## Protein content of a commercial pregnant mare serum gonadotropin preparation (horse), product D

Pregnant mare serum gonadotropin (PMSG) is the commercial form of equine chorionic gonadotropin (eCG), a hormone used to trigger and synchronise oestrus in livestock. It is crudely purified from pregnant mare serum, so the product also contains many serum proteins. eCG consists of the common glycoprotein hormone alpha chain (CGA) and a beta chain encoded by the horse LH beta gene (LHB). One commercial product was digested and analysed by LC-MS/MS.

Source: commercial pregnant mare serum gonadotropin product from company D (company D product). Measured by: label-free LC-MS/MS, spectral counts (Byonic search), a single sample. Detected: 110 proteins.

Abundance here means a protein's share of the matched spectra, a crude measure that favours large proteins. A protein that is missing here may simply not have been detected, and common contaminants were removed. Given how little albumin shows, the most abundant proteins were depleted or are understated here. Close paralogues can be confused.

| Rank | Gene or accession | Protein name | Share (%) |
| --- | --- | --- | --- |
| 1 | AHSG | Alpha-2-HS-glycoprotein | 23 |
| 2 | SERPINA1 | Serpin family A member 1 | 3.8 |
| 3 | LHB | Lutropin/choriogonadotropin subunit beta | 3.2 |
| 4 | LOC100050100 | Lipocalin/cytosolic fatty-acid binding domain-containing protein | 2.3 |
| 5 | A2M | Alpha-2-macroglobulin | 2.1 |
| 6 | SELL | Selectin L | 2 |
| 7 | ALB | Albumin | 1.7 |
| 8 | LRG1 | Leucine rich alpha-2-glycoprotein 1 | 1.7 |
| 9 | csf1R | Macrophage colony-stimulating factor 1 receptor | 1.5 |
| 10 | APOH | Beta-2-glycoprotein 1 | 1.5 |
| 11 | A0A9L0RVT4 | CN hydrolase domain-containing protein | 1.4 |
| 12 | TF | Serotransferrin | 1.4 |
| 13 | PLXDC2 | Plexin domain containing 2 | 1.4 |
| 14 | LOC100067869 | Haptoglobin | 1.4 |
| 15 | HPX | Hemopexin | 1.3 |
| 16 | CGA | Glycoprotein hormones alpha chain | 1.3 |
| 17 | hrg | Histidine-rich glycoprotein | 1.2 |
| 18 | A0A3Q2L5F0 | Sushi domain-containing protein | 1.1 |
| 19 | KNG1 | Thiol proteinase inhibitor | 1.1 |
| 20 | ABI3BP | ABI family member 3 binding protein | 1.1 |
| 21 | H9GZT5 | Ig-like domain-containing protein | 1 |
| 22 | Spi2-14 | Alpha-1-antitrypsin | 1 |
| 23 | TCN1 | Transcobalamin 1 | 1 |
| 24 | O97641 | Fibrinogen A-alpha chain | 0.96 |
| 25 | HBA | Hemoglobin subunit alpha | 0.96 |
| 26 | HBB | Hemoglobin subunit beta | 0.9 |
| 27 | TTR | Transthyretin | 0.9 |
| 28 | TMSB4 | Thymosin beta-4 | 0.9 |
| 29 | SERPING1 | Serpin family G member 1 | 0.9 |
| 30 | LUM | Lumican | 0.9 |
| 31 | APOA1 | Apolipoprotein A-I | 0.84 |
| 32 | AMBP | Protein AMBP | 0.73 |
| 33 | F6VTD3 | SMB domain-containing protein | 0.68 |
| 34 | MERTK | Tyrosine-protein kinase Mer | 0.62 |
| 35 | LOC100050685 | Carboxylic ester hydrolase | 0.62 |
| 36 | APOD | Apolipoprotein D | 0.62 |
| 37 | LAMP2 | Lysosome-associated membrane glycoprotein 2 | 0.56 |
| 38 | PFN1 | Profilin | 0.56 |
| 39 | A0A9L0SX36 | Uncharacterized protein | 0.51 |
| 40 | ITIH1 | Inter-alpha-trypsin inhibitor heavy chain H1 | 0.51 |
| 41 | H1-4 | H1.4 linker histone, cluster member | 0.51 |
| 42 | IGHC1 | Immunoglobulin gamma 1 heavy chain constant region | 0.51 |
| 43 | ACTB | Actin, cytoplasmic 1 | 0.51 |
| 44 | LCN2 | Lipocalin 2 | 0.45 |
| 45 | ENPP5 | Ectonucleotide pyrophosphatase/phosphodiesterase family member 5 | 0.39 |
| 46 | CD7 | CD7 molecule | 0.39 |
| 47 | NPC2 | NPC intracellular cholesterol transporter 2 | 0.39 |
| 48 | APOC3 | Apolipoprotein C-III | 0.39 |
| 49 | ICAM1 | Intercellular adhesion molecule 1 | 0.39 |
| 50 | ICAM3 | Tyrosine kinase 2 | 0.39 |
| 51 | Spi2-5 | Alpha-1-antitrypsin | 0.39 |
| 52 | F5 | Coagulation factor V | 0.39 |
| 53 | CDH13 | Cadherin-13 | 0.39 |
| 54 | K9K429 | 78 kDa glucose-regulated protein-like protein | 0.39 |
| 55 | IGHM | Ig mu chain C region | 0.39 |
| 56 | Q70T74 | Putative equine mast cell protease-1 | 0.34 |
| 57 | LAMP1 | Lysosome-associated membrane glycoprotein 1 | 0.34 |
| 58 | VIM | Vimentin | 0.34 |
| 59 | SH3BGRL | SH3 domain-binding glutamic acid-rich-like protein 1 | 0.34 |
| 60 | TGOLN2 | Trans-golgi network protein 2 | 0.34 |
| 61 | COL6A3 | Collagen alpha-3(VI) chain | 0.34 |
| 62 | MEGF9 | Multiple epidermal growth factor-like domains protein 9 | 0.34 |
| 63 | IGL | Immmunoglobulin lambda light chain variable region | 0.34 |
| 64 | ICOSLG | ICOS ligand | 0.34 |
| 65 | TNFRSF1B | TNF receptor superfamily member 1B | 0.34 |
| 66 | MMRN1 | Multimerin-1 | 0.28 |
| 67 | APOA2 | Apolipoprotein A-II | 0.28 |
| 68 | LY9 | Lymphocyte antigen 9 | 0.28 |
| 69 | A0A3Q2HXE2 | Ig-like domain-containing protein | 0.28 |
| 70 | EEF1A1 | Elongation factor 1-alpha 1 | 0.28 |
| 71 | PEBP1 | Phosphatidylethanolamine-binding protein 1 | 0.28 |
| 72 | CFB | Complement factor B | 0.28 |
| 73 | SERPIND1 | Serpin family D member 1 | 0.28 |
| 74 | DBI | Acyl-CoA-binding protein | 0.28 |
| 75 | A0A3Q2KKN2 | Ig-like domain-containing protein | 0.23 |
| 76 | BASP1 | Brain abundant membrane attached signal protein 1 | 0.23 |
| 77 | FGFR1 | Fibroblast growth factor receptor | 0.23 |
| 78 | GAPDH | Glyceraldehyde-3-phosphate dehydrogenase | 0.23 |
| 79 | CD48 | CD48 molecule | 0.23 |
| 80 | HSP90AB1 | Heat shock protein HSP 90-beta | 0.23 |
| 81 | LOC100065387 | Carcinoembryonic antigen-related cell adhesion molecule 1 isoform 4L | 0.23 |
| 82 | CD34 | CD34 molecule | 0.23 |
| 83 | VTN | Vitronectin | 0.23 |
| 84 | IGFBP3 | Insulin-like growth factor-binding protein 3 | 0.23 |
| 85 | CADM1 | Cell adhesion molecule 1 | 0.23 |
| 86 | PROCR | Protein C receptor | 0.17 |
| 87 | HSPA8 | Heat shock cognate 71 kDa protein | 0.17 |
| 88 | THBS1 | Thrombospondin-1 | 0.17 |
| 89 | NPC1 | NPC intracellular cholesterol transporter 1 | 0.17 |
| 90 | GRP78 | 78 kDa glucose-regulated protein | 0.17 |
| 91 | ALCAM | CD166 antigen | 0.17 |
| 92 | H1-2 | H1.3 linker histone, cluster member | 0.17 |
| 93 | LOC100059239 | C4a anaphylatoxin | 0.17 |
| 94 | IL1R2 | Interleukin-1 receptor type 2 | 0.17 |
| 95 | CLU | Clusterin | 0.17 |
| 96 | SMPDL3B | Sphingomyelin phosphodiesterase acid like 3B | 0.17 |
| 97 | PDLIM5 | PDZ and LIM domain 5 | 0.17 |
| 98 | A0A3Q2H905 | Receptor-type tyrosine-protein phosphatase eta | 0.17 |
| 99 | LOC100069277 | Ig-like domain-containing protein | 0.17 |
| 100 | ADGRG2 | Adhesion G-protein coupled receptor G2 | 0.17 |
| 101 | TGFBR2 | Serine/threonine-protein kinase receptor | 0.17 |
| 102 | SERPINA3 | Serpin family A member 3 | 0.17 |
| 103 | DNER | Delta and Notch-like epidermal growth factor-related receptor | 0.17 |
| 104 | FETUB | Fetuin B | 0.17 |
| 105 | CD6 | T-cell differentiation antigen CD6 | 0.17 |
| 106 | HEG1 | Protein HEG homolog 1 | 0.17 |
| 107 | PSAP | Prosaposin | 0.17 |
| 108 | GOLM1 | Golgi membrane protein 1 | 0.17 |
| 109 | SERPINC1 | Antithrombin-III | 0.17 |
| 110 | F7CAC5 | Ig-like domain-containing protein | 0.17 |

Fetuin-A (AHSG) is the dominant protein, with maltase-glucoamylase, alpha-1-antitrypsin and other plasma proteins such as alpha-2-macroglobulin, albumin, transferrin and hemopexin following. Both eCG chains, the beta subunit (LHB) and the common alpha chain (CGA), are detected. Intracellular proteins such as linker histones, actin and GAPDH appear at low levels, consistent with a crude preparation rather than whole serum.